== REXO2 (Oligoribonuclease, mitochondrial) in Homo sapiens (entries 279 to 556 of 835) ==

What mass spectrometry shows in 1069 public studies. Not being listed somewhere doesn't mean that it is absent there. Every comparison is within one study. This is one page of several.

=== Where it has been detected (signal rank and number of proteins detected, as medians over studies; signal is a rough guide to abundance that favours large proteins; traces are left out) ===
  placenta barrier model; no. 1900 of 7000 (1 study)
  H4 cells; no. 1700 of 5100 (1 study)
  H1792 cells; no. 1300 of 2900 (1 study)
  SK-N-BE(2) cells (Homo sapiens with Human alphaherpesvirus 3); no. 1700 of 5600 (1 study)
  NCI-H292 cells; no. 1100 of 2000 (1 study)
  organotypic epidermis; no. 1900 of 6700 (1 study)
  HEK293T cells; no. 1800 of 5700 (37 studies, middle half 1300 to 2400)
  BE(2)-C cells; no. 1700 of 5400 (2 studies, 1400 to 2000)
  RD cells; no. 2100 of 7700 (2 studies, 1400 to 2700)
  astrocytes (Homo sapiens with Human immunodeficiency virus 1 with Severe acute respiratory syndrome coronavirus 2); no. 1800 of 5600 (1 study)
  stem cell-derived islets; no. 1600 of 4700 (1 study)
  hTERT RPE-1 cells; no. 2000 of 7100 (3 studies, 1900 to 2300)
  OCI-Ly1 cells; no. 2100 of 7900 (1 study)
  BT40 cells; no. 1600 of 4600 (1 study)
  mitral valve; no. 1300 of 3000 (1 study)
  anus; no. 1200 of 2600 (1 study)
  LS180 cells; no. 2500 of 11000 (1 study)
  HL-60 cells; no. 1700 of 5400 (5 studies, 1200 to 3400)
  heart left ventricle; no. 1300 of 3100 (5 studies, 820 to 1600)
  leukemic stem/progenitor cells; no. 2100 of 7800 (1 study)
  NLF cells; no. 1400 of 3600 (1 study)
  heart; no. 1300 of 2800 (5 studies, 590 to 1600)
  glioblastoma cells; no. 2000 of 6800 (4 studies, 1200 to 3500)
  ABC-1 cells; no. 1400 of 3300 (1 study)
  BT-549 cells; no. 1900 of 5900 (4 studies, 1700 to 3200)
  HEK293 Flp-In cells; no. 2200 of 8400 (1 study)
  Huh1 cells; no. 1900 of 5900 (2 studies, 1200 to 2500)
  HEK293 cells; no. 2000 of 6600 (39 studies, middle half 1400 to 2400)
  U937 cells; no. 1900 of 5800 (5 studies, 1700 to 2500)
  T cells; no. 1400 of 3300 (6 studies, 1200 to 2300)
  SW1463 cells; no. 2300 of 8600 (1 study)
  RPTEC/TERT1 cells; no. 1400 of 3300 (2 studies, 1100 to 1800)
  Huh7 cells; no. 2100 of 7300 (10 studies, middle half 1500 to 2300)
  epidermal keratinocytes; no. 1200 of 2600 (2 studies, 740 to 1700)
  CD34+ hematopoietic stem/progenitor cells; no. 2100 of 7000 (1 study)
  HPAF-II cells; no. 1300 of 2700 (3 studies, 870 to 1700)
  Caco-2 cells; no. 1700 of 4500 (5 studies, 900 to 1800)
  hTERT-BJ-5ta fibroblasts; no. 1200 of 2300 (1 study)
  HFF-1 cells (Homo sapiens with Monkeypox virus); no. 1400 of 3000 (1 study)
  SNU-387 cells; no. 2000 of 6300 (2 studies, 1100 to 2900)
  testis; no. 1900 of 5700 (1 study)
  H1975 cells; no. 1400 of 3000 (1 study)
  KMS-34 cells; no. 1700 of 4700 (1 study)
  DAOY cells; no. 1900 of 5900 (2 studies, 1800 to 2100)
  H460 cells; no. 2000 of 6500 (1 study)
  SNU-423 cells; no. 2100 of 6600 (1 study)
  breast cell lines; no. 1200 of 2300 (1 study)
  Caki-1 cells; no. 1300 of 2800 (2 studies, 1100 to 1600)
  MDA-MB-468 cells; no. 1900 of 5600 (5 studies, 1300 to 2000)
  head and neck squamous cell carcinoma tumor; no. 2400 of 9200 (1 study)
  HCT116 cells; no. 1900 of 5400 (31 studies, middle half 1600 to 2200)
  1321N1 cells; no. 2700 of 11000 (1 study)
  astrocytes; no. 1600 of 4000 (3 studies, 1300 to 1700)
  A375R cells; no. 1900 of 5600 (1 study)
  NCI-H929 cells; no. 2400 of 8500 (1 study)
  chronic lymphocytic leukemia cells; no. 1600 of 4000 (2 studies, 1500 to 1700)
  skin; no. 1600 of 4100 (6 studies, 350 to 2900)
  kidney cortex; no. 1700 of 4600 (2 studies, 1500 to 2000)
  2102Ep cells; no. 1500 of 3200 (1 study)
  NCI-H1568 cells; no. 2200 of 7200 (1 study)
  brown adipocytes; no. 1400 of 3100 (1 study)
  DLD-1 cells; no. 1700 of 4200 (8 studies, middle half 1400 to 2000)
  nasal epithelium ALI culture (Homo sapiens with Severe acute respiratory syndrome coronavirus 2); no. 1700 of 4300 (1 study)
  SGBS preadipocytes; no. 1300 of 2600 (1 study)
  bronchoalveolar lavage fluid; no. 1100 of 1800 (1 study)
  NB4 cells; no. 2000 of 6000 (1 study)
  NCI-H1650 cells; no. 1500 of 3300 (1 study)
  A549 cells (Homo sapiens with Severe acute respiratory syndrome coronavirus 2); no. 1800 of 4500 (3 studies, 1400 to 2200)
  PNT1A cells; no. 1900 of 5300 (1 study)
  SKM-1 cells; no. 2000 of 6000 (1 study)
  trophectoderm-like cells; no. 2400 of 8600 (1 study)
  HaCaT cells (Homo sapiens with Human alphaherpesvirus 1); no. 2000 of 5800 (1 study)
  cancer cell lines; no. 2200 of 6900 (2 studies, 1300 to 3100)
  lung; no. 2000 of 5800 (5 studies, 1400 to 3500)
  iPSC-derived midbrain dopaminergic neurons; no. 2200 of 6800 (2 studies, 1800 to 2500)
  143B cells; no. 1800 of 4500 (1 study)
  Huh7 cells (Homo sapiens with Severe acute respiratory syndrome coronavirus 2); no. 2000 of 5900 (2 studies, 800 to 3300)
  MKL-1 cells (Homo sapiens with Merkel cell polyomavirus); no. 1700 of 3900 (1 study)
  CD8+ CAR-T cells; no. 2100 of 6400 (1 study)
  nasal epithelium ALI culture; no. 1800 of 4300 (1 study)
  embryoid bodies; no. 2300 of 7200 (1 study)
  A549 cells; no. 2100 of 6300 (25 studies, middle half 1600 to 2600)
  LS174T cells; no. 1800 of 4700 (2 studies, 1800 to 1900)
  OKF6/TERT1 cells; no. 1700 of 4100 (1 study)
  pancreatic duct-like organoids; no. 1900 of 5200 (2 studies, 1600 to 2200)
  U-87 MG cells; no. 1900 of 5200 (4 studies, 1500 to 5400)
  pancreatic tumor; no. 2500 of 8200 (2 studies, 1500 to 3400)
  OVSAHO cells; no. 1900 of 5000 (1 study)
  ACHN cells; no. 1600 of 3400 (1 study)
  K029A cells; no. 2200 of 6600 (1 study)
  semen; no. 1100 of 1800 (1 study)
  HepG2 cells; no. 2100 of 5800 (21 studies, middle half 1600 to 2500)
  KG-1 cells; no. 2100 of 6000 (1 study)
  esophagus; no. 2100 of 5800 (3 studies, 1100 to 2200)
  1BR3-hTERT cells; no. 2300 of 7400 (1 study)
  kidney tubulointerstitium; no. 2300 of 6800 (1 study)
  prostate cancer cells; no. 2500 of 8400 (2 studies, 1900 to 3100)
  GSC456 glioblastoma stem cells; no. 2300 of 7000 (1 study)
  MIA PaCa-2 cells; no. 2100 of 5600 (10 studies, middle half 1700 to 2600)
  pancreatic ductal adenocarcinoma xenograft (Homo sapiens with Mus musculus); no. 1500 of 2800 (1 study)
  SU.86.86 cells; no. 2400 of 7900 (1 study)
  HFF-1 cells (Homo sapiens with Human betaherpesvirus 5); no. 2000 of 5100 (1 study)
  PLB-985 cells; no. 2100 of 5900 (1 study)
  prostate tumor orthograft (Homo sapiens with Mus musculus); no. 1400 of 2700 (1 study)
  MelJuSo cells; no. 2000 of 5000 (2 studies, 1800 to 2100)
  urinary bladder; no. 1900 of 4600 (1 study)
  HD-MB03 cells; no. 1800 of 4300 (2 studies, 1700 to 2000)
  N/TERT keratinocytes; no. 1900 of 4700 (1 study)
  MFM223 and MDA-MB-231 cells; no. 2300 of 6900 (1 study)
  colorectal adenoma; no. 2000 of 5200 (2 studies, 1800 to 2300)
  786-O cells; no. 1300 of 2200 (1 study)
  iPSC-derived astrocytes (Homo sapiens with JC polyomavirus); no. 2400 of 7600 (1 study)
  PSN1 cells; no. 2700 of 8900 (1 study)
  iPSC-derived neurons; no. 2400 of 6900 (5 studies, 1600 to 4200)
  A549 cells (Homo sapiens with Influenza B virus); no. 2100 of 5300 (1 study)
  OCI-AML2 cells; no. 2100 of 5200 (2 studies, 890 to 3200)
  iPSC-derived endothelial cells; no. 2300 of 6700 (1 study)
  colon organoids; no. 2500 of 7500 (1 study)
  HepAD38 cells; no. 1900 of 4400 (1 study)
  small airway; no. 1500 of 2600 (1 study)
  OE33 cells; no. 1900 of 4600 (2 studies, 1600 to 2300)
  SiHa cells (Homo sapiens with Human papillomavirus type 16); no. 1800 of 3900 (1 study)
  ovarian tumor; no. 2500 of 7300 (3 studies, 1700 to 2500)
  RERF-LC-KJ cells; no. 1600 of 3300 (1 study)
  SIG-M5 cells; no. 2200 of 5800 (1 study)
  exocrine pancreas parenchyma; no. 2200 of 5900 (1 study)
  tear fluid; no. 1600 of 3100 (3 studies, 1500 to 1700)
  melanoma; no. 2500 of 7300 (3 studies, 1900 to 3800)
  MOLM-13 cells; no. 2200 of 5800 (3 studies, 610 to 2700)
  SK-BR-3 cells; no. 2200 of 5700 (2 studies, 1200 to 3300)
  NCI-H23 cells; no. 2300 of 6100 (2 studies, 2000 to 2600)
  internal thoracic artery endothelial cells; no. 1600 of 3000 (1 study)
  gastric cancer cell lines; no. 2600 of 7500 (1 study)
  22Rv1 cells; no. 2200 of 5600 (6 studies, 1400 to 3200)
  A549-hACE2 cells (Homo sapiens with Severe acute respiratory syndrome coronavirus 2); no. 2400 of 6700 (1 study)
  colorectal tumor; no. 1900 of 4000 (3 studies, 1400 to 2000)
  A549-hACE2 cells; no. 2400 of 6700 (1 study)
  HMC3 cells; no. 2700 of 8100 (2 studies, 2000 to 3300)
  amnion; no. 1400 of 2100 (1 study)
  ReN-derived astrocytes; no. 1400 of 2300 (1 study)
  RCC4 cells; no. 2400 of 6300 (1 study)
  bone marrow plasma cells; no. 2100 of 4900 (2 studies, 1600 to 2600)
  retinal pigment epithelium; no. 2500 of 7100 (1 study)
  CD4+CCR6+ T cells; no. 2100 of 5000 (1 study)
  A673 cells; no. 2300 of 5900 (2 studies)
  HAP1 cells; no. 2500 of 7100 (10 studies, middle half 1900 to 3000)
  skeletal muscle; no. 2000 of 4400 (2 studies, 1700 to 2300)
  peripheral blood leukocytes; no. 1900 of 4100 (1 study)
  giant cell tumor of bone cells; no. 2500 of 7000 (1 study)
  CD8+ T cells; no. 1500 of 2500 (2 studies, 1400 to 1600)
  Huh7 cells (Homo sapiens with MERS coronavirus); no. 2500 of 6900 (1 study)
  lung adenocarcinoma cells; no. 2600 of 7100 (2 studies, 2200 to 2900)
  liver metastasis; no. 2600 of 7000 (1 study)
  tumor pericytes; no. 2300 of 5600 (1 study)
  DKFZ-BT66 cells; no. 2300 of 5700 (1 study)
  pluripotent stem cells; no. 2300 of 5600 (1 study)
  Ishikawa cells; no. 2200 of 5400 (2 studies, 1900 to 2600)
  midbrain organoids; no. 2400 of 6300 (1 study)
  AsPC-1 cells; no. 1900 of 4000 (3 studies, 1400 to 2100)
  293T cells; no. 2300 of 5400 (2 studies, 1800 to 2800)
  JJN-3 cells; no. 2800 of 8400 (1 study)
  C3A cells; no. 1800 of 3400 (1 study)
  induced neurons; no. 2700 of 7600 (3 studies, 1200 to 4700)
  induced hepatocytes; no. 2400 of 5900 (1 study)
  epidermis; no. 1500 of 2200 (2 studies, 1100 to 1800)
  Flp-In T-REx 293 cells; no. 2900 of 8300 (1 study)
  exocrine pancreas; no. 2400 of 5800 (2 studies, 1900 to 2900)
  KM12 cells; no. 2000 of 4300 (1 study)
  iPSC-derived myoblasts; no. 2400 of 5700 (1 study)
  BEAS-2B cells; no. 2300 of 5200 (2 studies, 1100 to 3400)
  endothelial cells; no. 2100 of 4300 (1 study)
  293T cells (Homo sapiens with Severe acute respiratory syndrome coronavirus 2); no. 2700 of 7600 (1 study)
  WI-38 cells; no. 1600 of 2500 (1 study)
  pancreas; no. 2500 of 6200 (3 studies, 540 to 2700)
  HMy2.C1R cells; no. 2800 of 7700 (1 study)
  endometrium; no. 2000 of 4000 (1 study)
  SF188 cells; no. 1700 of 2800 (1 study)
  OCI cells; no. 1600 of 2600 (1 study)
  granulosa cells; no. 1900 of 3400 (3 studies, 1500 to 2300)
  iPSC-derived dopaminergic neurons; no. 3000 of 8800 (1 study)
  CD34+ bone marrow cells; no. 2100 of 4100 (1 study)
  lung tumor; no. 2600 of 6600 (3 studies, 2400 to 2800)
  subcutaneous adipose tissue; no. 2200 of 4800 (2 studies, 2100 to 2400)
  pancreatic cancer cell lines; no. 1900 of 3500 (1 study)
  frontal cortex; no. 2400 of 5500 (2 studies)
  SK-MEL-239 cells; no. 2200 of 4700 (1 study)
  soleus muscle; no. 1900 of 3600 (1 study)
  right atrial appendage; no. 2000 of 3900 (1 study)
  Caki-2 cells; no. 1900 of 3300 (1 study)
  stem cell-derived cerebral organoids; no. 2400 of 5600 (1 study)
  MO3.13 cells; no. 1800 of 3200 (1 study)
  Ewing sarcoma cells; no. 2800 of 7300 (1 study)
  Mono-Mac-6 cells; no. 2500 of 6000 (1 study)
  SW480 and SW620 cells; no. 2000 of 3700 (1 study)
  Ramos cells; no. 2500 of 5500 (4 studies, 1600 to 3100)
  oral squamous cell carcinoma; no. 2200 of 4600 (1 study)
  thrombus; no. 1600 of 2300 (1 study)
  HepaRG cells; no. 1600 of 2400 (1 study)
  fibroblastic foci; no. 1700 of 2700 (1 study)
  C1R cells; no. 1600 of 2200 (1 study)
  RH36 cells; no. 2200 of 4300 (1 study)
  NIH:OVCAR-3 cells; no. 2300 of 4900 (1 study)
  neutrophils; no. 1700 of 2500 (1 study)
  cervical squamous cell carcinoma cells; no. 2700 of 6300 (1 study)
  BT-474 cells; no. 2600 of 6100 (3 studies, 2000 to 2800)
  iPSC-derived astrocytes; no. 2800 of 6800 (4 studies, 1300 to 3100)
  femoral artery; no. 2000 of 3600 (1 study)
  iPS cells; no. 2200 of 4300 (3 studies, 1200 to 2500)
  colon cancer cells; no. 2600 of 6100 (1 study)
  kidney; no. 1900 of 3200 (5 studies, 1200 to 2400)
  activated CD4+ T cells; no. 2000 of 3400 (1 study)
  T-ALL cells; no. 2900 of 7500 (1 study)
  MOLT-4 cells; no. 2500 of 5600 (2 studies, 2500 to 2600)
  SW48 cells; no. 2000 of 3400 (1 study)
  uterine fluid; no. 1700 of 2400 (1 study)
  451Lu cells; no. 2200 of 4000 (1 study)
  colon; no. 2300 of 4600 (4 studies, 2200 to 2600)
  breast tumor; no. 2400 of 4700 (4 studies, 1800 to 2900)
  OCI-AML5 cells; no. 2700 of 5900 (1 study)
  neural stem cells; no. 3200 of 8400 (2 studies, 2200 to 4200)
  pleura; no. 2600 of 5500 (1 study)
  H9 embryonic stem cells; no. 2400 of 4600 (1 study)
  A431/CCKBR cells; no. 2100 of 3500 (1 study)
  IGROV1 cells; no. 2500 of 5200 (1 study)
  bladder cancer cell lines; no. 2400 of 4900 (1 study)
  VL-17A cells; no. 2700 of 6100 (1 study)
  honeycomb cyst airway; no. 2100 of 3500 (1 study)
  cardiac organoids; no. 2900 of 6600 (1 study)
  colon mucosa; no. 2100 of 3600 (2 studies, 2000 to 2300)
  MDA-MB-415 cells; no. 2300 of 4000 (1 study)
  LS1034 cells; no. 3200 of 7900 (1 study)
  cultured breast cell line; no. 3000 of 6900 (1 study)
  glioma stem cells; no. 3300 of 8500 (2 studies, 2000 to 4600)
  bronchial epithelial cells (Homo sapiens with Severe acute respiratory syndrome-related coronavirus); no. 2600 of 5400 (1 study)
  kidney tubules; no. 2500 of 5000 (1 study)
  Huh7 xenograft tumor (Homo sapiens with Mus musculus); no. 2400 of 4400 (1 study)
  colon goblet cells; no. 3000 of 6800 (1 study)
  COR-L24 cells; no. 3300 of 8500 (1 study)
  MCF-7 cells; no. 2900 of 6600 (17 studies, middle half 2500 to 3500)
  cultured adipocytes; no. 2800 of 6000 (1 study)
  platelets; no. 2200 of 3500 (3 studies, 1800 to 2200)
  MM6 cells; no. 2800 of 5900 (1 study)
  bronchial epithelial cells (Homo sapiens with Severe acute respiratory syndrome coronavirus 2); no. 2700 of 5400 (1 study)
  SEM cells; no. 3300 of 8100 (1 study)
  hepatocytes; no. 2500 of 4800 (2 studies, 2000 to 3000)
  SK-N-SH cells (Homo sapiens with West Nile virus); no. 2100 of 3200 (1 study)
  RS4;11 cells; no. 2800 of 5800 (1 study)
  naive T cells; no. 2700 of 5400 (1 study)
  AML cells; no. 2800 of 5800 (4 studies, 1200 to 3900)
  liver; no. 2600 of 5200 (10 studies, middle half 2100 to 2900)
  A-498 cells; no. 2700 of 5300 (2 studies, 1900 to 3500)
  intestinal epithelial cell monolayers; no. 2700 of 5500 (1 study)
  induced regulatory T cells; no. 2200 of 3500 (1 study)
  SK-N-SH cells (Homo sapiens with Japanese encephalitis virus); no. 2100 of 3200 (1 study)
  THP-1 cells; no. 2900 of 6200 (6 studies, 1000 to 3700)
  T2 cells; no. 2500 of 4700 (1 study)
  carotid atherosclerotic plaque; no. 2500 of 4400 (1 study)
  cerebellum; no. 2300 of 3700 (2 studies, 2100 to 2500)
  LM3 cells; no. 2700 of 5300 (1 study)
  OCI-AML3 cells; no. 2600 of 5100 (2 studies, 2600 to 2700)
  SCC-25 cells; no. 2100 of 3300 (1 study)
  blood; no. 2200 of 3400 (1 study)
  enteroids; no. 3000 of 6300 (1 study)
  naive B cells; no. 2200 of 3300 (2 studies, 1200 to 3100)
  SK-N-SH cells; no. 2200 of 3300 (1 study)
  substantia nigra; no. 2700 of 5200 (1 study)
  92-1 cells; no. 2100 of 2900 (1 study)
  OMM2.5 cells; no. 2200 of 3400 (1 study)
  A2780 cells; no. 3300 of 7300 (3 studies, 2200 to 3400)
  A549 cells (Homo sapiens with Human adenovirus C serotype 5); no. 2900 of 5600 (1 study)
  thoracic aorta; no. 3200 of 6800 (1 study)
  HK-2 cells; no. 2600 of 4600 (2 studies, 2000 to 3200)
  ML-2 cells; no. 2900 of 5800 (1 study)
  SUP-T1 cells; no. 2100 of 3100 (1 study)
  T-REx-293 cells; no. 3200 of 7100 (2 studies, 2500 to 4000)
  adipocytes; no. 2400 of 3700 (2 studies, 2000 to 2800)
  HPB-ALL cells; no. 2200 of 3200 (1 study)
  breast; no. 3100 of 6600 (2 studies, 2900 to 3300)